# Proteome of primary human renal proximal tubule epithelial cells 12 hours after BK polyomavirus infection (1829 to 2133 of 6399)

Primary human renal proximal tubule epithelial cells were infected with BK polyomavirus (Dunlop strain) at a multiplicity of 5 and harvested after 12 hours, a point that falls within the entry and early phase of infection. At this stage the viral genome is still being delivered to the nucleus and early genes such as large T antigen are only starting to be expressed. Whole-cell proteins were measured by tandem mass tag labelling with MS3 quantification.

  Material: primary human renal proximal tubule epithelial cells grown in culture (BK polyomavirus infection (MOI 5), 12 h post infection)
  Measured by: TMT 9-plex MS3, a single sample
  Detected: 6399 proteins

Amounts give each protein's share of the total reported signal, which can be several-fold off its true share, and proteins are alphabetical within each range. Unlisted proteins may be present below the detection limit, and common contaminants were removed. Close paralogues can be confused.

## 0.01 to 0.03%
  ABHD12
  ACSF2
  ACSS3
  ACTR1B
  ADPRS
  ALDH16A1
  ALDH1L1
  ALG5
  ANAPC7
  ANK3
  ANKFY1
  ANKLE2
  ANO6
  AP1B1
  AP1M1
  ARFIP2
  ARHGAP12
  ARHGAP5
  ARID1A
  ARIH1
  ARL3
  ARPC4
  ATAD3A
  ATG5
  ATG7
  ATOX1
  ATRN
  BCAR1
  BICD2
  BOLA2
  BUB3
  BZW2
  CAMK2G
  CAPZA1
  CARS2
  CBX3
  CCDC186
  CCDC43
  CCDC50
  CDC27
  CDK13
  CFL2
  CNBP
  CORO7
  COX6C
  CPOX
  CRYM
  CSNK2A1
  CTCF
  CTNNA2
  CTR9
  CTSC
  CTTNBP2NL
  CUX1
  DAP3
  DCBLD2
  DCTN4
  DDX42
  DDX56
  DENR
  DGKA
  DICER1
  DIS3L2
  DMXL1
  DPP9
  DPYD
  DRG1
  DYSF
  EBNA1BP2
  EDC4
  EIF2AK2
  ELP1
  ENSA
  EPHB2
  EPS8
  ERI3
  F11R
  FAHD1
  FAM114A1
  FAM114A2
  FAM3C
  FEN1
  FILIP1
  FKBP15
  FOCAD
  FXR2
  GABARAP
  GALK1
  GALNT7
  GBP1
  GCDH
  GM2A
  GMPR2
  GNA12
  GOLM1
  GPKOW
  GPRC5C
  GTF3C4
  GTF3C5
  HABP4
  HAVCR1
  HERC2
  HIBADH
  HMGB2
  HNMT
  HSBP1
  ICAM1
  IFT140
  IFT81
  IL18
  IL4I1
  INTS3
  IPO7
  ITGA5
  ITPA
  ITSN1
  KPNA1
  KRR1
  LIG3
  LIMCH1
  LPCAT1
  LRP1
  M6PR
  MAD1L1
  MALT1
  MAN2A1
  MAP3K7
  MAP7D1
  MAPRE1
  MARCKSL1
  MBOAT7
  MCAM
  MCM2
  MCM4
  MCM7
  MCMBP
  MECP2
  MECR
  MESD
  MFN1
  MICOS13
  MICU2
  MMAA
  MMUT
  MROH1
  MRPL24
  MSRA
  MTPAP
  MYL3
  NAA50
  NACA
  NAE1
  NAPRT
  NBEA
  NCALD
  NCDN
  NDUFA6
  NDUFV3
  NEFL
  NEK6
  NELFA
  NFS1
  NFXL1
  NMT2
  NOL11
  NOP16
  NPLOC4
  NUP133
  OCIAD1
  OGT
  OSTM1
  OXR1
  PACS1
  PALS2
  PANK4
  PARN
  PARP9
  PATJ
  PAXBP1
  PBXIP1
  PCM1
  PDPR
  PEX14
  PFDN2
  PHKB
  PI4K2A
  PITPNB
  PLEKHA2
  PMM2
  POLR3A
  POP1
  PPIL1
  PPP1R12C
  PPP1R7
  PPP3CA
  PPP6R3
  PRKCA
  PRKRA
  PRPF4
  PRPS1
  PRRC2A
  PSMA2
  PSMB1
  PSMB2
  PSMB3
  PSMD5
  PSMD8
  PTBP3
  PTMS
  PTPN13
  PUM3
  RAB11FIP5
  RAB18
  RAC1
  RAD23A
  RBMS1
  RELA
  REXO2
  RFTN1
  RIPK1
  RPL22
  RPL38
  RPRD2
  RTCA
  SACS
  SCCPDH
  SDF2L1
  SEC13
  SEC14L2
  SEC24B
  SELENBP1
  SEPHS1
  SERPINB8
  SETX
  SF1
  SF3B5
  SFXN3
  SGTA
  SIRPA
  SLC25A11
  SLIRP
  SNX29
  SNX4
  SPON1
  SPR
  SPTBN4
  SRSF5
  STAMBP
  STK38
  STX12
  SYMPK
  TACC1
  TAGLN
  TANC1
  TASOR
  TBC1D15
  TBC1D4
  TBC1D5
  TBK1
  TBL1XR1
  TBL2
  TDRD7
  TGFBRAP1
  TKFC
  TM9SF2
  TMED2
  TMED4
  TMEM109
  TMEM30A
  TOLLIP
  TP53I3
  TRIP6
  TRMT10C
  TRNT1
  TSPO
  TSTD1
  TTC4
  TTC9C
  TUBGCP3
  TWF2
  TXNDC17
  UBAP2
  UBE2G1
  UBE2M
  UBR1
  UTP14A
  UTP20
  VCPIP1
  VPS13A
  VPS16
  VPS33A
  WASH2P
  WDR11
  WDR26
  YARS2
  YBX1
  YES1
  YME1L1
  YTHDF2
  YTHDF3
  ZC2HC1A
  ZC3H13
  ZC3H14
  ZDHHC5
  ZHX2